## dltA, D-alanine--D-alanyl carrier protein ligase in Clostridioides difficile

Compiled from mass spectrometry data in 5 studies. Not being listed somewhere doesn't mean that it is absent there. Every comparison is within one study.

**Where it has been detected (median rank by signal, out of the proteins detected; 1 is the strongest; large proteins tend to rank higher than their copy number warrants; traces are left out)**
cultured cells (Clostridioides difficile with Agathobacter rectalis) [no. 280 of 1700 (1 study)]
spores [no. 360 of 1100 (1 study)]
cultured cells [no. 430 of 1600 (3 studies, 330 to 560)]

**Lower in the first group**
spores of Clostridioides difficile 630 vs vegetative cells of Clostridioides difficile 630 grown in culture; spores vs vegetative cells: 3.9× (n=3)